TOM40 – Translocase of outer membrane 40 kDa subunit, Candida albicans

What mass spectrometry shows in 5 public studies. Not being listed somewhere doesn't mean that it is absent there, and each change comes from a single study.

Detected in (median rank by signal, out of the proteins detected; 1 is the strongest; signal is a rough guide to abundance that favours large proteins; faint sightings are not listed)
  cultured cells; no. 440 of 3600 (3 studies, 320 to 980)
  bone marrow-derived macrophages (Mus musculus with Candida albicans); no. 1200 of 9300 (1 study)

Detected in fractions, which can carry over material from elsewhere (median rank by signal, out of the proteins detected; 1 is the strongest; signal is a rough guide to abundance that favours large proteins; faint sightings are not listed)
  cultured cells, mitochondria; no. 55 of 2000 (1 study)